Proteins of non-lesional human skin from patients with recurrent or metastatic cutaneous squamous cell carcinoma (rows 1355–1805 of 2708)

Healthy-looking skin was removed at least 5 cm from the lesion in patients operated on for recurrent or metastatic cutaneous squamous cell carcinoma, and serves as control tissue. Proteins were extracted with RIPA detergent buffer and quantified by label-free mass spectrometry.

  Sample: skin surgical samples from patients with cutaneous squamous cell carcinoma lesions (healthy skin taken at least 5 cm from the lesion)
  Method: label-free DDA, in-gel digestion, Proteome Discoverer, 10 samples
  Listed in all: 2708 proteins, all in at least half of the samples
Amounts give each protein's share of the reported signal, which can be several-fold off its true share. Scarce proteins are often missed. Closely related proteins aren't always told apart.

rank,gene,protein,abundance (ppm)
1355,DHRS4,Dehydrogenase/reductase SDR family member 4,20
1356,PLCD1,"1-phosphatidylinositol 4,5-bisphosphate phosphodiesterase delta-1",20
1357,AP2S1,AP complex subunit sigma,20
1358,KRT27,"Keratin, type I cytoskeletal 27",20
1359,ARL1,ADP-ribosylation factor-like protein 1,20
1360,BAX,Apoptosis regulator BAX,20
1361,ALDH16A1,Aldehyde dehydrogenase family 16 member A1,20
1362,HSPA4L,Heat shock 70 kDa protein 4L,20
1363,TPM1,"Tropomyosin 1 (Alpha), isoform CRA_f",20
1364,ESRP1,Epithelial splicing regulatory protein 1,20
1365,UFL1,E3 UFM1-protein ligase 1,20
1366,TXNDC17,Thioredoxin domain-containing protein 17,20
1367,TPP2,Tripeptidyl-peptidase 2,20
1368,NID2,Nidogen-2,20
1369,ABCD3,ATP-binding cassette sub-family D member 3,20
1370,DNAJB11,DnaJ homolog subfamily B member 11,20
1371,H1-2,Histone H1.2,20
1372,THBS2,Thrombospondin-2,20
1373,NAP1L1,Nucleosome assembly protein 1-like 1,20
1374,PGM5,Phosphoglucomutase-like protein 5,20
1375,TIMP3,Metalloproteinase inhibitor 3,20
1376,COPS4,COP9 signalosome complex subunit 4,20
1377,FNTA,"Farnesyltransferase, CAAX box, alpha, isoform CRA_c",20
1378,RPS24,40S ribosomal protein S24,20
1379,CHCHD3,MICOS complex subunit MIC19,20
1380,CTTN,Src substrate cortactin,20
1381,SKIC3,Superkiller complex protein 3,20
1382,RPS21,Small ribosomal subunit protein eS21,19
1383,PLIN1,Perilipin-1,19
1384,MAGEA4,Melanoma-associated antigen 4,19
1385,SEC13,Protein SEC13 homolog,19
1386,CFHR5,Complement factor H-related protein 5,19
1387,MTPN,Myotrophin,19
1388,SBDS,Ribosome maturation protein SBDS,19
1389,RAB25,Ras-related protein Rab-25,19
1390,CRYL1,Lambda-crystallin homolog,19
1391,NAGA,Alpha-N-acetylgalactosaminidase,19
1392,DDAH1,"N(G),N(G)-dimethylarginine dimethylaminohydrolase 1",19
1393,RCN1,Reticulocalbin-1,19
1394,RHOA,Transforming protein RhoA,19
1395,FDFT1,Squalene synthase,19
1396,PRPS1,Ribose-phosphate pyrophosphokinase 1,19
1397,VPS4B,Vacuolar protein sorting-associated protein 4B,19
1398,TMOD3,Tropomodulin-3,19
1399,LASP1,LIM and SH3 domain protein 1,19
1400,TARDBP,TAR DNA-binding protein 43,19
1401,TAX1BP3,Tax1-binding protein 3,19
1402,GSTM5,Glutathione S-transferase,19
1403,MOB1B,MOB kinase activator 1B,19
1404,HMGCR,3-hydroxy-3-methylglutaryl-coenzyme A reductase,18
1405,ACAD8,"Isobutyryl-CoA dehydrogenase, mitochondrial",18
1406,KRT13,"Keratin, type I cytoskeletal 13",18
1407,COPS5,COP9 signalosome complex subunit 5,18
1408,FAM98B,Protein FAM98B,18
1409,BANF1,Barrier-to-autointegration factor,18
1410,YBX1,Y-box-binding protein 1,18
1411,DCPS,m7GpppX diphosphatase,18
1412,CFHR1,Complement factor H-related protein 1,18
1413,NUP155,Nuclear pore complex protein Nup155,18
1414,ADD3,Gamma-adducin,18
1415,RAB5B,Ras-related protein Rab-5B,18
1416,SERPINA4,Kallistatin,18
1417,OCIAD1,OCIA domain-containing protein 1,18
1418,NRAS,GTPase NRas,18
1419,DCTN3,Dynactin subunit 3,18
1420,GPX4,Glutathione peroxidase,18
1421,U2AF2,Splicing factor U2AF 65 kDa subunit,18
1422,RAB6A,Ras-related protein Rab-6A,18
1423,CSDE1,Cold shock domain-containing protein E1,18
1424,GMPS,GMP synthase [glutamine-hydrolyzing],18
1425,CLIC3,Chloride intracellular channel protein 3,18
1426,UCHL3,Ubiquitin carboxyl-terminal hydrolase isozyme L3,18
1427,ATP6V1G1,V-type proton ATPase subunit G 1,18
1428,ETFDH,"Electron transfer flavoprotein-ubiquinone oxidoreductase, mitochondrial",18
1429,TMPO,"Lamina-associated polypeptide 2, isoforms beta/gamma",18
1430,SGSH,N-sulphoglucosamine sulphohydrolase,18
1431,BCL2L13,Bcl-2-like protein 13,18
1432,RTCA,RNA 3'-terminal phosphate cyclase,18
1433,PRMT5,Protein arginine N-methyltransferase 5,18
1434,MAGT1,Dolichyl-diphosphooligosaccharide--protein glycosyltransferase subunit MAGT1,18
1435,TM9SF3,Transmembrane 9 superfamily member,18
1436,IGFALS,Insulin-like growth factor-binding protein complex acid labile subunit,18
1437,DHRS7,Dehydrogenase/reductase SDR family member 7,17
1438,CBX3,Chromobox protein homolog 3,17
1439,CTSA,Lysosomal protective protein,17
1440,RNASE7,Ribonuclease 7,17
1441,TUBA1A,Tubulin alpha-1A chain,17
1442,ROCK2,Rho-associated protein kinase 2,17
1443,PDCD6,Programmed cell death protein 6,17
1444,TAP1,Antigen peptide transporter 1,17
1445,SRI,Sorcin,17
1446,F12,Coagulation factor XII,17
1447,UFC1,Ubiquitin-fold modifier-conjugating enzyme 1,17
1448,PTGR1,Prostaglandin reductase 1,17
1449,HAL,Histidine ammonia-lyase,17
1450,ACOX1,Peroxisomal acyl-coenzyme A oxidase 1,17
1451,TNS1,Tensin-1,17
1452,OXSR1,Serine/threonine-protein kinase OSR1,17
1453,GCLC,Glutamate--cysteine ligase catalytic subunit,17
1454,CISD2,CDGSH iron-sulfur domain-containing protein 2,17
1455,RAB8A,Ras-related protein Rab-8A,17
1456,SPTAN1,"Spectrin alpha chain, non-erythrocytic 1",17
1457,NT5E,5'-nucleotidase,17
1458,LIMS1,LIM and senescent cell antigen-like-containing domain protein 1,17
1459,MAL2,Protein MAL2,17
1460,UNC45A,Protein unc-45 homolog A,17
1461,STOML2,"Stomatin-like protein 2, mitochondrial",17
1462,SRRT,Serrate RNA effector molecule homolog,16
1463,AGL,Glycogen debranching enzyme,16
1464,EIF3H,Eukaryotic translation initiation factor 3 subunit H,16
1465,GPD2,"Glycerol-3-phosphate dehydrogenase, mitochondrial",16
1466,GSTM2,Glutathione S-transferase,16
1467,DMKN,Dermokine,16
1468,GLIPR2,Golgi-associated plant pathogenesis-related protein 1,16
1469,PSMB9,Proteasome subunit beta,16
1470,RAP2B,Ras-related protein Rap-2b,16
1471,CD14,Monocyte differentiation antigen CD14,16
1472,A0A286YEZ7,acidPPc domain-containing protein,16
1473,GPT,Alanine aminotransferase 1,16
1474,NFIX,Nuclear factor 1,16
1475,CSNK2A1,Casein kinase II subunit alpha,16
1476,CALML5,Calmodulin-like protein 5,16
1477,SF3B2,Splicing factor 3B subunit 2,16
1478,SMARCA5,SWI/SNF-related matrix-associated actin-dependent regulator of chromatin subfamily A member 5,16
1479,DRG1,Developmentally-regulated GTP-binding protein 1,16
1480,EIF2B1,Translation initiation factor eIF2B subunit alpha,16
1481,QKI,KH domain-containing RNA-binding protein QKI,16
1482,GPX3,Glutathione peroxidase 3,16
1483,ATP6V1H,V-type proton ATPase subunit H,16
1484,COPE,Coatomer subunit epsilon,16
1485,CPQ,Carboxypeptidase Q,16
1486,CAMK2D,Calcium/calmodulin-dependent protein kinase type II subunit delta,16
1487,SNX6,Sorting nexin-6,16
1488,CD74,HLA class II histocompatibility antigen gamma chain,16
1489,GAA,Lysosomal alpha-glucosidase,16
1490,AFG3L2,Mitochondrial inner membrane m-AAA protease component AFG3L2,16
1491,F11R,Junctional adhesion molecule A,16
1492,MCTS1,Malignant T-cell-amplified sequence 1,16
1493,CPN2,Carboxypeptidase N subunit 2,15
1494,USP7,Ubiquitin carboxyl-terminal hydrolase 7,15
1495,LCN1,Lipocalin-1,15
1496,CDH13,Cadherin-13,15
1497,AKR1B10,Aldo-keto reductase family 1 member B10,15
1498,EIF4E,Eukaryotic translation initiation factor 4E,15
1499,PPP6R3,Serine/threonine-protein phosphatase 6 regulatory subunit 3,15
1500,ADSL,Adenylosuccinate lyase,15
1501,GLUL,Glutamine synthetase,15
1502,CPB2,Carboxypeptidase B2,15
1503,MCCC2,"Methylcrotonoyl-CoA carboxylase beta chain, mitochondrial",15
1504,TOMM22,Mitochondrial import receptor subunit TOM22 homolog,15
1505,NDUFB4,NADH dehydrogenase [ubiquinone] 1 beta subcomplex subunit 4,15
1506,NASP,Nuclear autoantigenic sperm protein,15
1507,SNX3,Sorting nexin-3,15
1508,IL1RN,Interleukin-1 receptor antagonist protein,15
1509,ADSS2,Adenylosuccinate synthetase isozyme 2,15
1510,UBE2M,NEDD8-conjugating enzyme Ubc12,15
1511,SURF4,Surfeit locus protein 4,15
1512,WASF2,Actin-binding protein WASF2,15
1513,FERMT2,Fermitin family homolog 2,15
1514,MFGE8,Lactadherin,15
1515,H1-3,Histone H1.3,15
1516,STAB1,Stabilin-1,15
1517,FLOT2,Flotillin-2,15
1518,CD209,CD209 antigen,15
1519,RAC2,Ras-related C3 botulinum toxin substrate 2,15
1520,ABHD14A-ACY1,N-acyl-L-amino-acid amidohydrolase,15
1521,DHRS1,Dehydrogenase/reductase SDR family member 1,15
1522,LGALSL,Galectin-related protein,15
1523,NQO2,Ribosyldihydronicotinamide dehydrogenase [quinone],15
1524,ECM1,Extracellular matrix protein 1,15
1525,CCN5,CCN family member 5,15
1526,FARSA,Phenylalanine--tRNA ligase alpha subunit,15
1527,GPS1,COP9 signalosome complex subunit 1,15
1528,CTBP1,C-terminal-binding protein 1,15
1529,MAP1B,Microtubule-associated protein 1B,15
1530,ARL3,ADP-ribosylation factor-like protein 3,15
1531,ATP6V1D,V-type proton ATPase subunit D,15
1532,AP1M1,AP-1 complex subunit mu-1,15
1533,CYP51A1,Lanosterol 14-alpha demethylase,14
1534,FIS1,Mitochondrial fission 1 protein,14
1535,HAGH,"Hydroxyacylglutathione hydrolase, mitochondrial",14
1536,RAP1B,Ras-related protein Rap-1b,14
1537,EIF4A2,RNA helicase,14
1538,ABI3BP,Target of Nesh-SH3,14
1539,FKBP10,Peptidyl-prolyl cis-trans isomerase FKBP10,14
1540,THOP1,Thimet oligopeptidase,14
1541,DDX19B,ATP-dependent RNA helicase DDX19B,14
1542,COPS2,COP9 signalosome complex subunit 2,14
1543,SERPINB8,Serpin B8,14
1544,GIT1,ARF GTPase-activating protein GIT1,14
1545,GMPPA,Mannose-1-phosphate guanylyltransferase regulatory subunit alpha,14
1546,OAS3,2'-5'-oligoadenylate synthase 3,14
1547,MBOAT7,Membrane-bound acylglycerophosphatidylinositol O-acyltransferase MBOAT7,14
1548,GNS,N-acetylglucosamine-6-sulfatase,14
1549,PDCD10,Programmed cell death protein 10,14
1550,ATP2C1,Calcium-transporting ATPase type 2C member 1,14
1551,IFIT1,Antiviral innate immune response effector IFIT1,14
1552,FAR2,Fatty acyl-CoA reductase 2,14
1553,DUSP3,Dual specificity protein phosphatase 3,14
1554,DYNLRB2,Dynein light chain roadblock-type 2,14
1555,U2AF1,Splicing factor U2AF 35 kDa subunit,14
1556,PAK2,Serine/threonine-protein kinase PAK 2,14
1557,ABHD5,1-acylglycerol-3-phosphate O-acyltransferase ABHD5,14
1558,SRP68,Signal recognition particle subunit SRP68,14
1559,PLTP,Phospholipid transfer protein,14
1560,SLC25A4,ADP/ATP translocase 1,14
1561,BCAM,Basal cell adhesion molecule,14
1562,RDH14,Retinol dehydrogenase 14,14
1563,RPLP1,Large ribosomal subunit protein P1,14
1564,CPM,Carboxypeptidase M,14
1565,HACD3,Very-long-chain (3R)-3-hydroxyacyl-CoA dehydratase 3,14
1566,IGKV3-15,Immunoglobulin kappa variable 3-15,14
1567,RBM39,RNA-binding protein 39,14
1568,TTC39B,Tetratricopeptide repeat protein 39B,14
1569,PECAM1,Platelet endothelial cell adhesion molecule,14
1570,XPOT,Exportin-T,14
1571,NDUFA8,NADH dehydrogenase [ubiquinone] 1 alpha subcomplex subunit 8,14
1572,TOM1,Target of Myb1 membrane trafficking protein,14
1573,RAB21,Ras-related protein Rab-21,14
1574,SERBP1,SERPINE1 mRNA-binding protein 1,14
1575,RER1,Protein RER1,14
1576,SPON1,Spondin-1,14
1577,SEC63,Translocation protein SEC63 homolog,14
1578,GTF2I,General transcription factor II-I,14
1579,OMD,Osteomodulin,14
1580,LBP,Lipopolysaccharide-binding protein,14
1581,ENDOD1,Endonuclease domain-containing 1 protein,14
1582,TRAP1,"Heat shock protein 75 kDa, mitochondrial",13
1583,TOP2B,DNA topoisomerase 2-beta,13
1584,SLC27A1,Long-chain fatty acid transport protein 1,13
1585,ASL,Argininosuccinate lyase,13
1586,IPO9,Importin-9,13
1587,MYO6,Unconventional myosin-6,13
1588,TUBA1C,Tubulin alpha chain,13
1589,ANKFY1,Rabankyrin-5,13
1590,EPB41L2,Band 4.1-like protein 2,13
1591,IPO7,Importin-7,13
1592,CPOX,"Oxygen-dependent coproporphyrinogen-III oxidase, mitochondrial",13
1593,SERPINA12,Serpin A12,13
1594,FKBP3,Peptidyl-prolyl cis-trans isomerase FKBP3,13
1595,SCAMP2,Secretory carrier-associated membrane protein 2,13
1596,PLXDC2,Plexin domain-containing protein 2,13
1597,LEMD2,LEM domain-containing protein 2,13
1598,CCDC80,Coiled-coil domain-containing protein 80,13
1599,LYPD3,Ly6/PLAUR domain-containing protein 3,13
1600,UBR4,E3 ubiquitin-protein ligase UBR4,13
1601,GNAI1,Guanine nucleotide-binding protein G(i) subunit alpha-1,13
1602,LRBA,Lipopolysaccharide-responsive and beige-like anchor protein,13
1603,GMPPB,Mannose-1-phosphate guanylyltransferase catalytic subunit beta,13
1604,TPM2,Beta tropomyosin isoform,13
1605,CNBP,CCHC-type zinc finger nucleic acid binding protein,13
1606,ISLR,Immunoglobulin superfamily containing leucine-rich repeat protein,13
1607,ATP6V0D1,V-type proton ATPase subunit,13
1608,ACOT7,Cytosolic acyl coenzyme A thioester hydrolase,13
1609,ALDH18A1,Delta-1-pyrroline-5-carboxylate synthase,13
1610,PMVK,Phosphomevalonate kinase,13
1611,A0A0G2JRQ6,Ig-like domain-containing protein,13
1612,HSPBP1,Hsp70-binding protein 1,13
1613,SERPINB2,Plasminogen activator inhibitor 2,13
1614,CLTA,Clathrin light chain,13
1615,LNPEP,Leucyl-cystinyl aminopeptidase,13
1616,ELANE,Neutrophil elastase,13
1617,ALDH1L2,10-formyltetrahydrofolate dehydrogenase,12
1618,YBX3,Y-box-binding protein 3,12
1619,CAPNS2,Calpain small subunit 2,12
1620,CPT2,"Carnitine O-palmitoyltransferase 2, mitochondrial",12
1621,LYPLAL1,Lysophospholipase-like protein 1,12
1622,SLC39A11,Zinc transporter ZIP11,12
1623,COL6A5,Collagen alpha-5(VI) chain,12
1624,SSR1,Signal sequence receptor subunit alpha,12
1625,LRRC15,Leucine-rich repeat-containing protein 15,12
1626,SMC3,Structural maintenance of chromosomes protein 3,12
1627,NSUN2,RNA cytosine C(5)-methyltransferase NSUN2,12
1628,MPST,3-mercaptopyruvate sulfurtransferase,12
1629,RMDN1,Regulator of microtubule dynamics protein 1,12
1630,NUDT21,Cleavage and polyadenylation specificity factor subunit 5,12
1631,LY6D,Lymphocyte antigen 6D,12
1632,IGHV3-49,Immunoglobulin heavy variable 3-49,12
1633,GLRX3,Glutaredoxin-3,12
1634,ATG7,Ubiquitin-like modifier-activating enzyme ATG7,12
1635,CP,Ceruloplasmin,12
1636,TMX4,Thioredoxin-related transmembrane protein 4,12
1637,RALB,Ras-related protein Ral-B,12
1638,COL7A1,Collagen alpha-1(VII) chain,12
1639,TOR1AIP1,Torsin-1A-interacting protein 1,12
1640,BAG6,BCL2-associated athanogene 6,12
1641,CD5L,CD5 antigen-like,12
1642,ILVBL,2-hydroxyacyl-CoA lyase 2,12
1643,ACOX2,Peroxisomal acyl-coenzyme A oxidase 2,12
1644,SPRYD4,SPRY domain-containing protein 4,12
1645,SLC44A2,Choline transporter-like protein 2,12
1646,SDR16C5,Epidermal retinol dehydrogenase 2,12
1647,CRTAP,Cartilage-associated protein,12
1648,RAB3D,Ras-related protein Rab-3D,12
1649,DBN1,Drebrin,12
1650,LMOD1,Leiomodin-1,12
1651,SOAT1,Sterol O-acyltransferase 1,12
1652,DNM2,Dynamin-2,12
1653,HSD17B8,(3R)-3-hydroxyacyl-CoA dehydrogenase,12
1654,CALU,Calumenin,12
1655,ATP6V1C1,V-type proton ATPase subunit C 1,12
1656,SERPINA5,Plasma serine protease inhibitor,12
1657,NIPSNAP1,Protein NipSnap homolog 1,12
1658,RBM8A,RNA-binding protein 8A,12
1659,CASP1,Caspase-1,12
1660,GBP2,Guanylate-binding protein 2,12
1661,SCPEP1,Retinoid-inducible serine carboxypeptidase,12
1662,SLC44A1,Choline transporter-like protein 1,12
1663,MCCC1,"Methylcrotonoyl-CoA carboxylase subunit alpha, mitochondrial",12
1664,SCEL,Sciellin,12
1665,TBCB,Tubulin-folding cofactor B,12
1666,PECR,Peroxisomal trans-2-enoyl-CoA reductase,12
1667,RNASE3,Eosinophil cationic protein,12
1668,NCLN,BOS complex subunit NCLN,12
1669,IDH3G,"Isocitrate dehydrogenase [NAD] subunit gamma, mitochondrial",11
1670,PDIA5,Protein disulfide-isomerase A5,11
1671,ERAP2,Endoplasmic reticulum aminopeptidase 2,11
1672,CSK,Tyrosine-protein kinase CSK,11
1673,HLA-DRB1,"HLA class II histocompatibility antigen, DRB1 beta chain",11
1674,EPS15,Epidermal growth factor receptor substrate 15,11
1675,IGLV8-61,Immunoglobulin lambda variable 8-61,11
1676,PFN2,Profilin,11
1677,BBOX1,Gamma-butyrobetaine dioxygenase,11
1678,SUB1,Activated RNA polymerase II transcriptional coactivator p15,11
1679,H1-10,Histone H1.10,11
1680,FERMT1,Fermitin family homolog 1,11
1681,RAD23A,UV excision repair protein RAD23 homolog A,11
1682,NUCB1,Nucleobindin-1,11
1683,EHD3,EH domain-containing protein 3,11
1684,HEBP1,Heme-binding protein 1,11
1685,TMED2,Transmembrane emp24 domain-containing protein 2,11
1686,PTER,N-acetyltaurine hydrolase,11
1687,ENTPD1,Ectonucleoside triphosphate diphosphohydrolase 1,11
1688,GNA13,Guanine nucleotide-binding protein subunit alpha-13,11
1689,ACTR1B,Beta-centractin,11
1690,A0A0B4J2A0,FGGY_N domain-containing protein,11
1691,OSTF1,Osteoclast-stimulating factor 1,11
1692,GNA11,Guanine nucleotide-binding protein subunit alpha-11,11
1693,PPP1CC,Serine/threonine-protein phosphatase PP1-gamma catalytic subunit,11
1694,TRAM1,Translocating chain-associated membrane protein 1,11
1695,PSAP,Prosaposin,11
1696,STX12,Syntaxin-12,11
1697,PCCB,"Propionyl-CoA carboxylase beta chain, mitochondrial",11
1698,BROX,BRO1 domain-containing protein BROX,11
1699,ADRM1,Proteasomal ubiquitin receptor ADRM1,11
1700,DYNC1LI2,Cytoplasmic dynein 1 light intermediate chain 2,11
1701,SFXN1,Sideroflexin-1,11
1702,P4HA1,Prolyl 4-hydroxylase subunit alpha-1,11
1703,VAPB,Vesicle-associated membrane protein-associated protein B/C,11
1704,CAPRIN1,Caprin-1,11
1705,SEC24D,Protein transport protein Sec24D,11
1706,STING1,Stimulator of interferon genes protein,11
1707,NDUFB10,Complex I-PDSW,11
1708,STXBP3,Syntaxin-binding protein 3,11
1709,SLC25A13,"Electrogenic aspartate/glutamate antiporter SLC25A13, mitochondrial",11
1710,SNX5,Sorting nexin-5,11
1711,PABPC4,Polyadenylate-binding protein 4,11
1712,NES,Nestin,11
1713,ALDH5A1,"Succinate-semialdehyde dehydrogenase, mitochondrial",11
1714,EPS8L2,Epidermal growth factor receptor kinase substrate 8-like protein 2,11
1715,POF1B,Protein POF1B,11
1716,BPGM,Bisphosphoglycerate mutase,11
1717,FKBP9,Peptidyl-prolyl cis-trans isomerase FKBP9,11
1718,COPZ1,Coatomer subunit zeta-1,11
1719,PBDC1,Protein PBDC1,11
1720,UBE2K,Ubiquitin-conjugating enzyme E2 K,11
1721,TPD52L2,Tumor protein D54,10
1722,GSPT1,Eukaryotic peptide chain release factor GTP-binding subunit ERF3A,10
1723,CCDC47,PAT complex subunit CCDC47,10
1724,DAZAP1,DAZ-associated protein 1,10
1725,STAT6,Signal transducer and activator of transcription,10
1726,ADAR,Double-stranded RNA-specific adenosine deaminase,10
1727,DBT,"Lipoamide acyltransferase component of branched-chain alpha-keto acid dehydrogenase complex, mitochondrial",10
1728,MX1,Interferon-induced GTP-binding protein Mx1,10
1729,SPAG9,C-Jun-amino-terminal kinase-interacting protein 4,10
1730,FHL2,Four and a half LIM domains protein 2,10
1731,SLC7A5,Large neutral amino acids transporter small subunit 1,10
1732,ACSBG1,Long-chain-fatty-acid--CoA ligase ACSBG1,10
1733,SYNE3,Nesprin-3,10
1734,PLIN2,Perilipin-2,10
1735,TACC2,Transforming acidic coiled-coil-containing protein 2,10
1736,KPRP,Keratinocyte proline-rich protein,10
1737,SPRR1B,Cornifin-B,10
1738,MATN2,Matrilin-2,10
1739,LUC7L2,Putative RNA-binding protein Luc7-like 2,10
1740,ACADSB,"Short/branched chain specific acyl-CoA dehydrogenase, mitochondrial",10
1741,APOL1,Apolipoprotein L1,10
1742,ANP32E,Acidic leucine-rich nuclear phosphoprotein 32 family member E,10
1743,RAD50,DNA repair protein RAD50,10
1744,SAE1,SUMO-activating enzyme subunit 1,10
1745,MSMO1,Methylsterol monooxygenase 1,10
1746,E9PLN8,VKc domain-containing protein,10
1747,GAN,Gigaxonin,10
1748,LYPLA2,Acyl-protein thioesterase 2,10
1749,CTPS1,CTP synthase,10
1750,NDUFB3,NADH dehydrogenase [ubiquinone] 1 beta subcomplex subunit 3,10
1751,ECPAS,Proteasome adapter and scaffold protein ECM29,10
1752,RDX,Radixin,10
1753,PRCP,Lysosomal Pro-X carboxypeptidase,9.9
1754,APOO,MICOS complex subunit MIC26,9.9
1755,ATRN,Attractin,9.9
1756,ITGA2,Integrin alpha-2,9.9
1757,SMARCC2,SWI/SNF complex subunit SMARCC2,9.9
1758,GPD1L,Glycerol-3-phosphate dehydrogenase 1-like protein,9.9
1759,CNN2,Calponin,9.8
1760,ANK3,Ankyrin-3,9.8
1761,TAP2,Antigen peptide transporter 2,9.8
1762,AP3D1,AP-3 complex subunit delta-1,9.8
1763,FBLN5,Fibulin-5,9.8
1764,DPYD,Dihydropyrimidine dehydrogenase [NADP(+)],9.8
1765,TOLLIP,Toll-interacting protein,9.8
1766,GLB1,Beta-galactosidase,9.7
1767,NDUFA5,NADH dehydrogenase [ubiquinone] 1 alpha subcomplex subunit 5,9.7
1768,PPP2R5D,Serine/threonine-protein phosphatase 2A 56 kDa regulatory subunit,9.7
1769,HSD17B11,Estradiol 17-beta-dehydrogenase 11,9.7
1770,FCGRT,IgG receptor FcRn large subunit p51,9.7
1771,PRKACA,cAMP-dependent protein kinase catalytic subunit alpha,9.7
1772,SRPX,Sushi repeat-containing protein SRPX,9.7
1773,SART3,"Spliceosome associated factor 3, U4/U6 recycling protein",9.6
1774,PRPF6,Pre-mRNA-processing factor 6,9.6
1775,CAST,Calpain inhibitor,9.6
1776,DHX36,ATP-dependent DNA/RNA helicase DHX36,9.6
1777,EEF1E1-BLOC1S5,EEF1E1-BLOC1S5 readthrough (NMD candidate),9.6
1778,TINAGL1,Tubulointerstitial nephritis antigen-like,9.6
1779,HSDL2,Hydroxysteroid dehydrogenase-like protein 2,9.5
1780,AHSA1,Activator of 90 kDa heat shock protein ATPase homolog 1,9.5
1781,CRK,Adapter molecule crk,9.5
1782,COL28A1,Collagen alpha-1(XXVIII) chain,9.5
1783,CZIB,CXXC motif containing zinc binding protein,9.4
1784,RPL38,60S ribosomal protein L38,9.4
1785,ATP6V0A1,V-type proton ATPase 116 kDa subunit a 1,9.4
1786,SNRNP70,U1 small nuclear ribonucleoprotein 70 kDa,9.4
1787,MANF,Mesencephalic astrocyte-derived neurotrophic factor,9.4
1788,GIMAP4,GTPase IMAP family member 4,9.3
1789,ABI1,Abl interactor 1,9.3
1790,KRT25,"Keratin, type I cytoskeletal 25",9.3
1791,OPLAH,5-oxoprolinase,9.3
1792,WDR77,Methylosome protein WDR77,9.3
1793,TGOLN2,Trans-Golgi network integral membrane protein 2,9.3
1794,EPB41,Protein 4.1,9.2
1795,BRI3BP,BRI3-binding protein,9.2
1796,PITPNB,Phosphatidylinositol transfer protein beta isoform,9.2
1797,POGLUT3,Protein O-glucosyltransferase 3,9.2
1798,IGKV1-17,Immunoglobulin kappa variable 1-17,9.2
1799,IGHV3-15,Immunoglobulin heavy variable 3-15,9.2
1800,ARL8B,ADP-ribosylation factor-like protein 8B,9.2
1801,XPO7,Exportin-7,9.1
1802,DKC1,H/ACA ribonucleoprotein complex subunit DKC1,9.1
1803,LSS,Lanosterol synthase,9.1
1804,S100A16,Protein S100-A16,9
1805,NRDC,Nardilysin,9